ZHD9 (Zinc-finger homeodomain protein 9) in Arabidopsis thaliana [Q9LHF0]

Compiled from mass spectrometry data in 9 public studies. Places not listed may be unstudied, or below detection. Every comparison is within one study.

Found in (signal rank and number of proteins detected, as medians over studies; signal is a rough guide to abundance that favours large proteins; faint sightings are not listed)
  seed  rank 3400 of 7800 (1 study)
  seedling  rank 3700 of 6100 (4 studies, 2800 to 4000)

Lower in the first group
  whole seedlings of Arabidopsis thaliana Col-0 grown 3 days in the dark; 24 h white light vs 0 h (etiolated): 2x (n=3)

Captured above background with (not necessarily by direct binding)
  streptavidin pull-downs from biotin-treated 7-day-old Arabidopsis thaliana seedlings; GBPL3-TurboID-3HA pull-down vs wild-type control pull-down: quantified only in GBPL3 bait (n=2)
  streptavidin pull-downs from 7-day-old Arabidopsis thaliana seedlings expressing TurboID-Venus-ROP6 vs streptavidin pull-downs from 7-day-old Arabidopsis thaliana seedlings expressing TurboID-YFP; TurboID-ROP6 pull-down vs TurboID-YFP alone, both mock-treated: quantified only in ROP6 mock (n=3)
  streptavidin pull-downs from 7-day-old Arabidopsis thaliana seedlings expressing TurboID-Venus-ROP6 vs streptavidin pull-downs from 7-day-old Arabidopsis thaliana seedlings expressing TurboID-YFP; TurboID-ROP6 pull-down vs TurboID-YFP alone, both IAA-treated: quantified only in ROP6 IAA (n=3)
  GFP-trap pull-downs from nuclei of Arabidopsis thaliana shoot tissue; CHR4 pull-down vs YFP alone: quantified only in CHR4 bait (n=3)